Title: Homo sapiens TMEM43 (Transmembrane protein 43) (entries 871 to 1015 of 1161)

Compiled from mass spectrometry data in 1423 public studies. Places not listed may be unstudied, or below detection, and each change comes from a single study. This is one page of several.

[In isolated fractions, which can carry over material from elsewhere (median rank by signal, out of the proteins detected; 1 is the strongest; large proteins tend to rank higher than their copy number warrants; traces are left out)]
engineered vascular tissue, soluble extract: #740 of 8100 (1 study)
fibroblasts, nucleus (Homo sapiens with Murine respirovirus): #670 of 6600 (1 study)
pancreatic cancer cell lines, nucleus: #440 of 2800 (1 study)
PC-3 cells, membranes: #590 of 4600 (1 study)
NBL-S cells, plasma membrane: #620 of 4800 (1 study)
MCF7 cells, membrane and organelle fraction: #390 of 1800 (1 study)
umbilical vein endothelial cells, mitochondria: #520 of 2900 (1 study)
engineered vascular tissue, ECM-enriched extract (guanidine): #850 of 7800 (1 study)
IMR-90 cells, soluble fraction: #820 of 7100 (1 study)
umbilical vein endothelial cells, mitochondria (Homo sapiens with Acinetobacter baumannii): #500 of 2600 (1 study)
HEK293T cells, mitochondria: #520 of 2800 (2 studies, 380 to 660)
HCT116 cells, mitochondria: #530 of 2700 (1 study)
HUVEC, extracellular matrix deposit: #420 of 1700 (1 study)
retina, RIPA buffer extract: #700 of 4600 (1 study)
SK-N-BE(2)-C cells, plasma membrane: #730 of 4900 (1 study)
U2OS cells, mitochondria-enriched membranes: #660 of 3900 (1 study)
HEK293 cells, Sarkosyl-soluble fraction: #620 of 3300 (1 study)
MIA PaCa-2 cells, membranes: #510 of 2300 (1 study)
N/TERT keratinocytes, cell surface: #580 of 2800 (1 study)
HEK293 cells, polysome fractions 9-10: #580 of 2900 (1 study)
BV-173 cells, cell surface: #560 of 2500 (1 study)
Huh7 cells, nucleus: #740 of 4200 (1 study)
HEK293 cells, soluble fraction: #740 of 4300 (1 study)
adipocytes, mitochondria: #510 of 2000 (1 study)
MDA-MB-231 cells, membranes: #750 of 4300 (1 study)
retinal pigment epithelium, mitochondria-enriched fraction: #740 of 4100 (1 study)
pancreatic cancer cell lines, cell surface: #690 of 3600 (1 study)
SH-SY5Y cells, cell surface: #570 of 2300 (1 study)
NLF cells, plasma membrane: #800 of 4300 (1 study)
A549 cells, early endosomes (Homo sapiens with Influenza A virus): #1100 of 7400 (1 study)
retina, lysis buffer extract: #820 of 4400 (1 study)
breast adipose tissue, extracellular vesicles: #590 of 2300 (1 study)
PC-3 cells, extracellular vesicles: #750 of 3600 (1 study)
U2OS cells, mitochondria: #590 of 2100 (1 study)
HEK293T cells, lysosomes: #670 of 2700 (1 study)
induced pluripotent stem cells, mitochondria-enriched membranes: #740 of 3300 (1 study)
RPMI 8226 cells, cell surface: #700 of 2900 (2 studies, 650 to 750)
U2OS cells, nucleus: #730 of 3100 (1 study)
HEK293F cells, microsomes: #790 of 3500 (1 study)
LAPC-4 cells, extracellular vesicles: #1000 of 5600 (1 study)
iPSC-derived cortical neurons, insoluble fraction: #770 of 3200 (1 study)
HEK293 cells, chromatin: #920 of 4500 (1 study)
U2OS cells, chromatin: #890 of 4100 (2 studies, 290 to 1500)
K562 cells, mitochondria insoluble fraction: #740 of 2700 (1 study)
ARPE-19 cells, early endosomes: #730 of 2600 (1 study)
spinal cord, synaptoneurosomes: #1100 of 5500 (1 study)
HEK293F cells, nucleus: #1100 of 5100 (1 study)
A549 cells, late endosomes (Homo sapiens with Influenza A virus): #1300 of 7200 (1 study)
vascular smooth muscle cells, extracellular vesicles: #930 of 3900 (1 study)
kidney organoids, extracellular matrix: #910 of 3500 (1 study)
NCCIT cells, membranes: #910 of 3400 (1 study)
HCT116 cells, membranes: #880 of 3100 (2 studies, 700 to 1100)
virions (Zaire ebolavirus with Homo sapiens): #960 of 3300 (1 study)
K562 cells, NP-40-soluble fraction: #1200 of 5400 (1 study)
kidney organoids, cellular fraction: #1100 of 4100 (1 study)
HEK293F cells, cytoplasm: #1600 of 5700 (1 study)
angular gyrus, sarkosyl-insoluble fraction: #2100 of 7500 (1 study)

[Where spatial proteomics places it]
endoplasmic reticulum: Flp-In 293 cells, MRC-5 cells, fibroblasts, HFFF2 cells, liver, HEK293 cells, SGBS adipocytes, U2OS cells, THP-1 cells, iNeurons, CFBE41o- cells, A549 cells

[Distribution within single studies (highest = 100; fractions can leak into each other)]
thyroid cancer cells 100, biliary tract cancer cell lines 64, central nervous system cancer cell lines 60, pleura cancer cell lines 48, down to prostate cancer cell lines 19
hCMEC/D3 cells crude membranes 100, hCMEC/D3 cells plasma membrane 76, HBMEC/ciB cells crude membranes 48, HBMEC/ciB cells plasma membrane 35
BT-549 cells 100, HCC1954 cells 51, MCF7 cells 51, HCC1937 cells 50, down to HCC1569 cells 38
MDA-MB-157 cells 100, HCC1143 cells 86, BT-20 cells 81, HCC38 cells 73, down to T47D cells 55
hepatic stellate cells 100, liver sinusoidal endothelial cells 48, Kupffer cells 31, hepatocytes 6
foreskin fibroblasts 100, induced pluripotent stem cells 25, embryoid bodies 24
foreskin fibroblasts 100, embryoid bodies 57, embryonic stem cells 50
foreskin fibroblasts 100, embryoid bodies 54, embryonic stem cells 50
BV-173 cells cell surface 100, SUP-B15 cells cell surface 53, TOM-1 cells cell surface 31, SEM cells cell surface 17, down to RS4;11 cells cell surface 7
stratum corneum 100, epidermis 85, subcutis 31, dermis 23
HL-60 cells 100, MM1 cells 67, MM6 cells 65, ME-1 cells 52, down to SD-1 cells 14
RPMI-7951 cells 100, SK-MEL-3 cells 48, G-361 cells 47, A375 cells 28, down to SK-MEL-1 cells 10
TALL-104 cells 100, COG-LL-355h cells 84, Kasumi-10 cells 83, COG-LL-394h cells 76, down to HPB-ALL cells 30
KYSE-270 cells 100, SU.86.86 cells 90, TT cells 45, COR-L24 cells 31
foreskin fibroblasts 100, 2102Ep cells 30, embryonic stem cells 16
HFE cells 100, NUGC cells 79, MKN cells 35
iPSC-derived endothelial cells 100, HUVEC 81, induced pluripotent stem cells 26
fractions of trophectoderm stem cells: nanovesicles 100, whole 41, extracellular vesicles 26
SK-N-AS cells 100, CAL-33 cells 95, HEK293T cells 62, Jurkat cells 50
U2OS cells 100, RPE1 cells 100, HEK293T cells 58, HCT116 cells 52
SNU-387 cells 100, SNU-182 cells 45, PH5CH hepatocytes 23, HLE cells 19, down to PLC/PRF/5 cells 9
NCI-H1975 cells 100, BLM cells 82, LPS141 cells 58, SK-MEL-147 cells 52, down to A431 cells 17
PANC-1 cells 100, MIA PaCa-2 cells 74, SW1990 cells 69, HPAC cells 67, down to Panc 10.05 cells 21
SNU-387 cells 100, SNU-182 cells 46, PH5CH-LTm cells 26, PH5CH cells 23, down to PLC/PRF/5 cells 9
GIN28 cells 100, astrocytes 76, GIN31 cells 61, GIN8 cells 47
gastric tumor stroma 100, gastric tumor tissue immune cells 23
BT-549 cells 100, MCF10A cells 91, MDA-MB-231 cells 28
fractions of HEK293T cells: REEP5-positive ER membrane vesicles 100, microsomes 10, whole 4
fractions of HEK293T cells: SEC61b-positive ER membrane vesicles 100, microsomes 14, whole 7
fractions of MDA-MB-231 cells: motile vesicles 100, large extracellular vesicles 56, blebbisomes 39, small extracellular vesicles 1

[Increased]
human A549 lung carcinoma cells (lysate) | actinomycin D + nutlin-3a vs untreated | 2.1× (n=3)
human A549 lung adenocarcinoma cells | dexamethasone (1 µM, 48 h) vs untreated | 1.8× (n=4)
human A673 Ewing sarcoma cells with doxycycline-inducible EWSR1-FLI1 shRNA | doxycycline-induced EWSR1-FLI1 knockdown vs untreated | 1.6× (n=3)
human ASC/TERT1 adipose-derived mesenchymal stem cells carrying an empty vector | osteogenic induction for 14 days vs growth medium (day 0), mock control cells | 6.1× (n=3)
sorted CD14++CD16- classical blood monocytes of adults | ARDS vs healthy control | 7× (n=4)
human bone marrow-derived mesenchymal stromal cells expanded in culture | adipogenic differentiation (14 days) vs undifferentiated | 1.6× (n=5)
human CD4+ T cells infected in vitro with wild-type HIV-1 | tazemetostat vs DMSO, wild-type HIV-1 infection | 1.6× (n=6)
human cerebral organoids derived from stem cells | day 25 vs day 0 of differentiation | 1.6× (n=4)
human cerebral organoids derived from stem cells | day 70 vs day 0 of differentiation | 1.4× (n=4)
colorectal carcinoma tissue vs colorectal adenoma tissue | colorectal cancer vs adenoma | 2.1× (n=30)
10-week cortical organoids differentiated from human induced pluripotent stem cells vs human induced pluripotent stem cells (UCLiOO017-A-1 line) | cortical organoids (IDMA medium) vs undifferentiated iPSCs | 1.9× (n=3)
10-week cortical organoids differentiated from human induced pluripotent stem cells vs human induced pluripotent stem cells (UCLiOO017-A-1 line) | cortical organoids (BrainPhys medium) vs undifferentiated iPSCs | 1.8× (n=3)
cultured human cells (FamC set) | Torin plus ATR inhibitor vs Torin alone | 1.4× (n=4)
human neocortex-derived neuroepithelial stem cell cultures | 60 days of differentiation vs undifferentiated stem cells | 1.7× (n=3)
human neocortex-derived neuroepithelial stem cell cultures | 120 days of differentiation vs undifferentiated stem cells | 2.5× (n=2)
human EW-1 Ewing sarcoma cells with doxycycline-inducible EWSR1-FLI1 shRNA | doxycycline-induced EWSR1-FLI1 knockdown vs untreated | 1.7× (n=3)
laser-microdissected epithelial cells from human fallopian tube lesions and high-grade serous carcinoma | STIL vs FOXJ1-negative epithelium | 1.9× (n=8)
human GSC456 glioblastoma stem cells | YRDC knockdown vs control knockdown, both in high threonine medium | 1.4× (n=4)
human H1944 lung adenocarcinoma cells grown after hormone deprivation | hydrocortisone (2.75 µM, 48 h) vs vehicle | 2.4× (n=3)
human HaCaT keratinocytes | high-irradiance blue light vs dark control | quantified only in blue light (n=3)
human HaCaT keratinocytes | high-irradiance red light vs dark control | quantified only in red light (n=4)
human HEK293T cells | MG132 vs DMSO in complete medium | 2.6× (n=4)
human HEK293T cells | MG132 vs DMSO in cysteine-free medium | 3× (n=4)
human HT29 colorectal cancer cells | PHD2 and GSTP1 double knockout vs control | 1.7× (n=3)
human Huh7 hepatoma cells | MERS-CoV infection (24 h) vs mock | 1.3× (n=3)
human hiPSC-derived Ngn2-induced neurons vs human hiPSCs | Ngn2-induced neurons (18 days) vs hiPSCs | 1.6× (n=2)
H9 human embryonic stem cells differentiating into induced neurons by NGN2 induction | day 6 vs day 0 of neuronal differentiation | 1.4× (n=2)
H9 human embryonic stem cells differentiating into induced neurons by NGN2 induction | day 8 vs day 0 of neuronal differentiation | 1.7× (n=2)
H9 human embryonic stem cells differentiating into induced neurons by NGN2 induction | day 10 vs day 0 of neuronal differentiation | 1.8× (n=2)
H9 human embryonic stem cells differentiating into induced neurons by NGN2 induction | day 12 vs day 0 of neuronal differentiation | 1.6× (n=2); this study has 3 more such comparisons
human H9 embryonic stem cell-derived induced neurons at day 20 of differentiation | ATG12 knockout vs wild type | 1.4× (n=4)
human iPSC-derived cardiomyocytes | day 60 vs day 5 of maturation, cTnC D65A mutant | 2.5× (n=3)
human iPSC-derived endothelial cells vs human induced pluripotent stem cells | iPSC-derived endothelial cells (day 21) vs undifferentiated iPSCs | 4× (n=3)
human induced pluripotent stem cells differentiated into keratinocytes in culture | day 17 of differentiation vs day 0 | 2.8× (n=5)
human KOLF2.1J iPSCs differentiated into neurons in culture | day 7 of neuronal differentiation vs undifferentiated iPSCs | 3.3× (n=5)
human KOLF2.1J iPSCs differentiated into neurons in culture | day 10 of neuronal differentiation vs undifferentiated iPSCs | 2.2× (n=5)
human KOLF2.1J iPSCs differentiated into neurons in culture | day 14 of neuronal differentiation vs undifferentiated iPSCs | 2.5× (n=5)
human KOLF2.1J iPSCs differentiated into neurons in culture | day 21 of neuronal differentiation vs undifferentiated iPSCs | 2.1× (n=5)
human KOLF2.1J iPSCs differentiated into neurons in culture | day 28 of neuronal differentiation vs undifferentiated iPSCs | 1.9× (n=5)
human NGN3-inducible iPSC-derived neurons (NGN3m line) differentiated in culture | day 5 vs day 0 of doxycycline-induced NGN3 differentiation | 1.8× (n=3)
human Ff-I01 iPSCs differentiated into hepatocyte-like cells in 2D culture | day 4 of differentiation vs day 0 iPSCs | 3.9× (n=2)
human Ff-I01 iPSCs differentiated into hepatocyte-like cells in 2D culture | day 7 of differentiation vs day 0 iPSCs | 4.9× (n=3)
human Ff-I01 iPSCs differentiated into hepatocyte-like cells in 2D culture | day 9 of differentiation vs day 0 iPSCs | 3.4× (n=3)
human Ff-I01 iPSCs differentiated into hepatocyte-like cells in 2D culture | day 11 of differentiation vs day 0 iPSCs | 2.8× (n=3); this study has 3 more such comparisons
human K029A melanoma cells | chronic BRAF-inhibitor resistant vs parental, both DMSO-treated | 3.4× (n=3)
human K562 cells with SNORD127 gene inactivated | PMA vs untreated, in SNORD127-inactivated cells | 1.5× (n=3)
kidney organoids differentiated from human induced pluripotent stem cells | day 34 vs day 22 of differentiation | 2.9× (n=3)
immortalized human KM155C25 skeletal muscle satellite cells | differentiation day 3 (72 h) vs proliferating myoblasts (day -1) | 1.3× (n=3)
immortalized human KM155C25 skeletal muscle satellite cells | differentiation day 4 (96 h) vs proliferating myoblasts (day -1) | 1.4× (n=3)
formalin-fixed paraffin-embedded liver tissue from patients with hepatocellular carcinoma | lymphocyte-rich hepatocellular carcinoma vs adjacent normal tissue | 1.8× (n=13)
immune cell-depleted cell pellets (tumor, hepatocyte and stromal cells) from liver tissue of patients with hepatocellular carcinoma | hepatocellular carcinoma tumor vs adjacent non-tumorous liver | 1.9× (n=29)
RIPA-soluble protein fraction of human liver tissue | severe alcohol-related hepatitis vs healthy liver | 2.1× (n=11)
RIPA-soluble protein fraction of human liver tissue | alcohol-related cirrhosis vs healthy liver | 1.9× (n=11)
human LNCaP cells | compound T (48 h) vs DMSO | 2.1× (n=3)
human LUHMES cells differentiated towards neurons in culture | day 15 of differentiation vs day 0, wild type | 1.5× (n=3)
membrane proteins from human lung adenocarcinoma cell lines | CL1-5 cell line vs CL1-0 cell line | 1.5× (n=3)
monocyte-derived myeloid cells from healthy human blood donors vs monocytes from healthy human blood donors | M1 macrophages vs monocytes | 2× (n=3)